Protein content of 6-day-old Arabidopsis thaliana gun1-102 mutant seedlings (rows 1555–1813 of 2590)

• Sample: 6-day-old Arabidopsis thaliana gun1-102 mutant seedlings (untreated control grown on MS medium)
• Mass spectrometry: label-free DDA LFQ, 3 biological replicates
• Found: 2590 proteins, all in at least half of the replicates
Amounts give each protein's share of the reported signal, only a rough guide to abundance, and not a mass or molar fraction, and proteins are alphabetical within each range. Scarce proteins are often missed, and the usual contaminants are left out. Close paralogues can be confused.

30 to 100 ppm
4-coumarate--CoA ligase-like 7 (4CLL7); ADP,ATP carrier protein 1, chloroplastic (AATP1); Probable ADP-ribosylation factor GTPase-activating protein AGD9 (AGD9); Anaerobic nitrite reductase AHB2 (AHB2); Aspartokinase 1, chloroplastic (AK1); Aldehyde dehydrogenase family 3 member H1 (ALDH3H1); AP-2 complex subunit alpha-2 (ALPHAC-AD); THO complex subunit 4C (ALY3); AP-1 complex subunit mu-2 (AP1M2); L-ascorbate peroxidase T, chloroplastic (APXT); Protein ASPARTIC PROTEASE IN GUARD CELL 1 (ASPG1); Uncharacterized protein At1g01170/F6F3_5 (At1g01170/F6F3_5); F13M7.16 protein (At1g04850); At1g07750/F24B9_13 (At1g07750); Ketose-bisphosphate aldolase class-II family protein (At1g18270); AT1G21500 protein (At1g21500); Probable methyltransferase PMT2 (At1g26850); At1g54500/F20D21_31 (At1g54500); Alcohol dehydrogenase-like 4 (At1g64710); At1g67350 (At1g67350); Ribulose bisphosphate carboxylase/oxygenase activase, chloroplastic (At1g73110); Endoglucanase 10 (At1g75680); Ubiquitin-fold modifier 1 (At1g77710); Expressed protein (At2g03510); Probable transcriptional regulatory protein At2g25830 (At2g25830).
Tropinone reductase homolog At2g29340 (At2g29340); NADH dehydrogenase [ubiquinone] 1 alpha subcomplex subunit 13-B (At2g33220/MEE4); Endochitinase At2g43610 (At2g43610); Putative 4-hydroxy-4-methyl-2-oxoglutarate aldolase 1 (At3g02770); Low-density receptor-like protein (At3g02900); Peroxisomal 2,4-dienoyl-CoA reductase [(3E)-enoyl-CoA-producing] (At3g12800); Malate dehydrogenase 2, mitochondrial (At3g15020); AT3g15090/K15M2_24 (At3g15090); Aldose 1-epimerase (At3g17940); AT3g27570/MMJ24_12 (At3g27570); Tetratricopeptide repeat (TPR)-like superfamily protein (At3g53560); Thylakoid lumenal 19 kDa protein, chloroplastic (At3g63540); Protein WHAT'S THIS FACTOR 1 homolog, chloroplastic (At4g01037); AT4g13180/F17N18_70 (At4g13180); Uncharacterized protein At4g15545 (At4g15545); Adenylosuccinate lyase (At4g18440); Cytochrome-c oxidase/ electron carrier (At4g21105); glucose-6-phosphate 1-epimerase (At4g25900); Rhodanese-like domain-containing protein 14, chloroplastic (At4g27700); Probable 3-hydroxyisobutyrate dehydrogenase-like 1, mitochondrial (At4g29120); Pentatricopeptide repeat-containing protein At4g35850, mitochondrial (At4g35850); Prolyl carboxypeptidase like protein (At4g36195); AT4g39150/T22F8_50 (At4g39150); Haloacid dehalogenase-like hydrolase domain-containing protein At4g39970 (At4g39970); Translation factor GUF1 homolog, chloroplastic (At5g08650).
Elongation factor 1-beta 1 (At5g12110); NADH dehydrogenase [ubiquinone] 1 alpha subcomplex subunit 8-B (At5g18800); Rhodanese-like/PpiC domain-containing protein 12, chloroplastic (At5g19370); At5g24165 (At5g24165); Endoplasmic reticulum transmembrane protein (At5g42570); Probable protein phosphatase 2C 76 (At5g53140); AT5G66420 protein (At5g66420); Chaperone protein dnaJ 2 (ATJ2); UDP-D-apiose/UDP-D-xylose synthase 2 (AXS2); Prolyl endopeptidase (AXX17_At1g44580); (thale cress) hypothetical protein (AXX17_At1g57060); phosphoenolpyruvate carboxylase (AXX17_At3g15580); Uncharacterized protein (AXX17_At3g44830); Uncharacterized protein (AXX17_At3g49800); Beta-amylase 3, chloroplastic (BAM3); Sodium/pyruvate cotransporter BASS2, chloroplastic (BASS2); Acid beta-fructofuranosidase 4, vacuolar (BFRUCT4); Beta-D-glucopyranosyl abscisate beta-glucosidase (BGLU18); Auxin transport protein BIG (BIG); AT3g56130/F18O21_90 (BLP3); Probable beta-D-xylosidase 6 (BXL6); Catalase-1 (CAT1); Cytosolic calcium-binding protein 2 (CCaP2); Protein COFACTOR ASSEMBLY OF COMPLEX C SUBUNIT B CCB1, chloroplastic (CCB1); Cyclin-dependent kinase A-1 (CDKA-1).
Cellulose synthase A catalytic subunit 3 [UDP-forming] (CESA3); Protein CHLOROPLAST J-LIKE DOMAIN 1, chloroplastic (CJD1); 110 kDa U5 small nuclear ribonucleoprotein component CLO (CLO); Chloroplastic ATP-dependent Clp protease proteolytic subunit 1 (clpP1); ATP-dependent Clp protease proteolytic subunit 3, chloroplastic (CLPP3); Cell division protein FtsY homolog, chloroplastic (CPFTSY); Calcium-dependent protein kinase 21 (CPK21); 12S seed storage protein CRD (CRD); COP9 signalosome complex subunit 3 (CSN3); COP9 signalosome complex subunit 4 (CSN4); Protein CURVATURE THYLAKOID 1C, chloroplastic (CURT1C); Probable carboxylesterase 5 (CXE5); Cyclase-like protein 1 (CYCLASE1); Cytochrome P450 98A3 (CYP98A3); Bifunctional L-3-cyanoalanine synthase/cysteine synthase D2 (CYSD2); D-amino-acid transaminase, chloroplastic (DAAT); Bifunctional D-cysteine desulfhydrase/1-aminocyclopropane-1-carboxylate deaminase, mitochondrial (DCD); HXXXD-type acyl-transferase family protein (DCF); Protease Do-like 1, chloroplastic (DEGP1); DEK domain-containing chromatin-associated protein 3 (DEK3); HSR201-like protein (dl3740c); Poly(U)-specific endoribonuclease-B protein (DL4585C); Dynamin-2A (DRP2A); 7-dehydrocholesterol reductase (DWF5); 1-deoxy-D-xylulose-5-phosphate synthase, chloroplastic (DXS).
NEDD8-activating enzyme E1 catalytic subunit (ECR1); Glycine--tRNA ligase, chloroplastic/mitochondrial 2 (EDD1); Eukaryotic translation initiation factor isoform 4E (EIF(ISO)4E); Eukaryotic translation initiation factor 4B3 (EIF4B3); Eukaryotic translation initiation factor 6-2 (EIF6-2); RNI-like superfamily protein (EMB2004); Valine--tRNA ligase, chloroplastic/mitochondrial 2 (EMB2247); Tyrosine--tRNA ligase, chloroplastic/mitochondrial (EMB2768); Cytosolic enolase 3 (ENO3); Early nodulin-like protein 17 (ENODL17); DnaJ protein ERDJ2A (ERDJ2A); 2Fe-2S ferredoxin-like superfamily protein (F21O3.19); At1g69250 (F23O10.17); 3-phosphoshikimate 1-carboxyvinyltransferase (F27K7.11); AT3g52230/F4F15_340 (F4F15.340); F6D8.11 protein (F6D8.11); Light-inducible protein ATLS1 (F7A7.17); GrpE protein homolog (F7F23.11); F8K7.4 protein (F8K7.4); Fatty acid amide hydrolase (FAAH); CAAX prenyl protease 1 homolog (FACE1); Ferritin-3, chloroplastic (FER3); Ferritin-4, chloroplastic (FER4); GEM-like protein 1 (FIP1); Flowering locus K homology domain (FLK).
FT-interacting protein 4 (FTIP4/FTIP3); ATP-dependent zinc metalloprotease FTSH 1, chloroplastic (FTSH1); Alpha-L-fucosidase 2 (FUC95A); Glucose-6-phosphate 1-dehydrogenase 5, cytoplasmic (G6PD5); Granule-bound starch synthase 1, chloroplastic/amyloplastic (GBSS1); Glycerophosphodiester phosphodiesterase GDPDL1 (GDPDL1); Putative GDP-L-fucose synthase 2 (GER2); Heterodimeric geranylgeranyl pyrophosphate synthase large subunit 1, chloroplastic (GGPPS1); Glycolipid transfer protein 1 (GLTP1); Glutathione S-transferase U17 (GSTU17); Glutathione S-transferase Z1 (GSTZ1); DNA gyrase subunit B, chloroplastic (GYRBC); Zinc finger BED domain-containing protein DAYSLEEPER (HAT); Histone deacetylase HDT3 (HDT3); Glutamyl-tRNA reductase 1, chloroplastic (HEMA1); Beta-hexosaminidase 1 (HEXO1); Adenylylsulfatase HINT1 (HINT1); Adenine nucleotide alpha hydrolases-like superfamily protein (HRU1); Heat shock protein 90-1 (HSP90-1); Indole-3-glycerol phosphate synthase, chloroplastic (IGPS); 2-C-methyl-D-erythritol 4-phosphate cytidylyltransferase, chloroplastic (ISPD); Jacalin-related lectin 20 (JAL20); 3-ketoacyl-CoA thiolase 5, peroxisomal (KAT5); 3-ketoacyl-CoA synthase 19 (KCS19); 2-dehydro-3-deoxyphosphooctonate aldolase 1 (KDSA1).
Leucine aminopeptidase (LKHA4); Protein LHCP TRANSLOCATION DEFECT (LTD); Non-specific lipid transfer protein GPI-anchored 1 (LTPG1); Methylthioalkylmalate synthase 1, chloroplastic (MAM1/MAM2); Methionine aminopeptidase 1B, chloroplastic (MAP1B); Methionine aminopeptidase 2B (MAP2B/MAP2A); Ribosomal protein S5/Elongation factor G/III/V family protein (MGH6.2); AT5g64130/MHJ24_11 (MHJ24.11); indole-3-glycerol-phosphate synthase (MIF21.11); At1g14950/F10B6_18 (MLP1); Inactive GDSL esterase/lipase-like protein 25 (MVP1); NAD-dependent malic enzyme 1, mitochondrial (NAD-ME1); NAD(P)H-quinone oxidoreductase subunit N, chloroplastic (ndhN); CDGSH iron-sulfur domain-containing protein NEET (NEET); Nitrate reductase [NADH] 1 (NIA1); Nodulin/glutamine synthase-like protein (NODGS); Probable nucleolar protein 5-1 (NOP5-1); ARP protein (NQR); Thiohydroximate-O-sulfate sulfur/sulfate-lyase (nitrile-forming) NSP5 (NSP5); Oxysterol-binding protein-related protein 3C (ORP3C); Dolichyl-diphosphooligosaccharide--protein glycosyltransferase subunit 1A (OST1A); Probable dolichyl-diphosphooligosaccharide--protein glycosyltransferase subunit 3B (OST3B); Isoleucine--tRNA ligase, chloroplastic/mitochondrial (OVA2); Glutamate--tRNA ligase, chloroplastic/mitochondrial (OVA3); Tryptophan--tRNA ligase, chloroplastic/mitochondrial (OVA4).
Lysine--tRNA ligase, chloroplastic/mitochondrial (OVA5); Glutamine--tRNA ligase, cytoplasmic (OVA9); Phenylalanine ammonia-lyase 1 (PAL1); Purple acid phosphatase 10 (PAP10); Probable plastid-lipid-associated protein 12, chloroplastic (PAP12); Proteasome subunit beta type-4 (PBG1); Pyruvate decarboxylase 1 (PDC1); At1g29850/F1N18_19 (PDCD5); Peptide deformylase 1B, chloroplastic/mitochondrial (PDF1B); Protein disulfide isomerase-like 1-6 (PDIL1-6); Protein PELPK1 (PELPK1); Peroxidase 71 (PER71); ATP-dependent 6-phosphofructokinase 5, chloroplastic (PFK5); Pyrophosphate--fructose 6-phosphate 1-phosphotransferase subunit alpha 2 (PFP-ALPHA2); Pyrophosphate--fructose 6-phosphate 1-phosphotransferase subunit beta 2 (PFP-BETA2); Polygalacturonase inhibitor 1 (PGIP1); Universal stress protein PHOS34 (PHOS34); Inorganic phosphate transporter 2-1, chloroplastic (PHT2-1); Protein arginine N-methyltransferase PRMT10 (PRMT10); Pre-mRNA-processing factor 19 homolog 2 (PRP19B); Pre-mRNA-processing-splicing factor 8A (PRP8A/PRP8B); Glucosidase 2 subunit beta (PSL4); Uridylate kinase PUMPKIN, chloroplastic (PUMPKIN); Phosphoribosylamine--glycine ligase, chloroplastic (PUR2); Vesicle-associated protein 1-1 (PVA11).
Ras-related protein RABA1b (RABA1B); A-kinase anchor-like protein (RBB1); Polyadenylate-binding protein RBP45C (RBP45C); Polyadenylate-binding protein RBP47A (RBP47A); Protein REDUCED CHLOROPLAST COVERAGE 3 (REC3); DEAD-box ATP-dependent RNA helicase 11 (RH11); At4g31530 (ROQH); Large ribosomal subunit protein uL30w (RPL7D); 26S proteasome non-ATPase regulatory subunit 2 homolog B (RPN1B); DNA-directed RNA polymerase subunit alpha (rpoA); Large ribosomal subunit protein P1y (RPP1C); Large ribosomal subunit protein P2w (RPP2D); Small ribosomal subunit protein uS19x (RPS15D); Root phototropism protein 2 (RPT2); Selenium-binding protein 2 (SBP2); Succinate dehydrogenase [ubiquinone] iron-sulfur subunit 1, mitochondrial (SDH2-1); Glycerol-3-phosphate dehydrogenase SDP6, mitochondrial (SDP6); Exocyst complex component SEC10a (SEC10a/SEC10b); Protein transport protein SEC13 homolog B (SEC13B); Protein SGT1 homolog B (SGT1B); Protein SUPPRESSOR OF K(+) TRANSPORT GROWTH DEFECT 1 (SKD1); Probable inactive shikimate kinase like 1, chloroplastic (SKL1); At4g22010 (SKS4); Cycloartenol-C-24-methyltransferase (SMT1); Sorting nexin 1 (SNX1).
Protein SUPPRESSOR OF QUENCHING 1, chloroplastic (SOQ1); Serine/threonine-protein kinase SRK2D (SRK2D/SRK2I/SRK2E); AT3g23700/MYM9_3 (SRRP1); Starch synthase 1, chloroplastic/amyloplastic (SS1); Protein STRICTOSIDINE SYNTHASE-LIKE 10 (SSL10); Protein STRICTOSIDINE SYNTHASE-LIKE 12 (SSL12); SEC12-like protein 2 (STL2P); Thiosulfate sulfurtransferase 16, chloroplastic (STR16); Dolichyl-diphosphooligosaccharide--protein glycosyltransferase subunit STT3A (STT3A); Serine/threonine-protein kinase STY17 (STY17); S-alkyl-thiohydroximate lyase SUR1 (SUR1); Asparagine--tRNA ligase, chloroplastic/mitochondrial (SYNO); TBCC domain-containing protein 1 (T10K17.100); Protein TIC 22, chloroplastic (TIC22); Mitochondrial import inner membrane translocase subunit TIM10 (TIM10); Mitochondrial import inner membrane translocase subunit TIM9 (TIM9); Translocase of chloroplast 34, chloroplastic (TOC34); TOM1-like protein 1 (TOL1); Mitochondrial import receptor subunit TOM20-2 (TOM20-2); Two pore calcium channel protein 1 (TPC1); Probable alpha,alpha-trehalose-phosphate synthase [UDP-forming] 7 (TPS7); Trafficking protein particle complex subunit (TRAPPC3); At4g10300 (TRR14); Ubiquitin carboxyl-terminal hydrolase 14 (UBP14); Ubiquitin carboxyl-terminal hydrolase 6 (UBP6).
Ubiquitin-conjugating enzyme E2 variant 1C (UEV1C); Ubiquitin-conjugating enzyme E2 variant 1D (UEV1D); UDP-glycosyltransferase 74B1 (UGT74B1); UDP-glycosyltransferase 74D1 (UGT74D1); Flavonol-3-O-rhamnosyltransferase (UGT78D1); Ultraviolet-B receptor UVR8 (UVR8); UDP-glucuronic acid decarboxylase 2 (UXS2); Vesicle-associated membrane protein 711 (VAMP711); Vesicle transport v-SNARE 11 (VTI11).